# Proteins co-purifying with HA-tagged SPOCD1 lacking its SPOC domain in mouse embryonic stem cells

SPOCD1 is a germline piRNA pathway factor named for its C-terminal SPOC domain, a fold known in other proteins to bind phosphorylated peptides. Here an HA-tagged SPOCD1 missing the SPOC domain was stably expressed in E14Tg2a mouse embryonic stem cells. It was then pulled down with anti-HA beads and compared with control cells lacking the tagged protein.

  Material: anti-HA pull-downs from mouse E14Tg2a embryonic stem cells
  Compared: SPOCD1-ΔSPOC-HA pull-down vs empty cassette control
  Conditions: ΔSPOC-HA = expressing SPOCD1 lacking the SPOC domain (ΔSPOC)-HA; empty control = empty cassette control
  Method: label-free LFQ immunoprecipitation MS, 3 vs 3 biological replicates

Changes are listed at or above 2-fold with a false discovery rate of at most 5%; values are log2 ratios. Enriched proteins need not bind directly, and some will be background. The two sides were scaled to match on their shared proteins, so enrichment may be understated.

Of 2109 proteins tested, 3 were enriched.

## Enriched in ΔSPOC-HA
Spin1 (Spindlin-1) [Q61142]: +4.1, 3/3 agree; Zc2hc1a (Zinc finger C2HC domain-containing protein 1A) [Q8BJH1]: +1.2, 3/3 agree.

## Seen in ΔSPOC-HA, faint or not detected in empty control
Spocd1 (SPOC domain-containing protein 1) [B1ASB6]: 3/3 replicates.

SPIN1 remains the main co-purifying protein, so its binding does not require the SPOC domain. The zinc finger protein ZC2HC1A is enriched only modestly.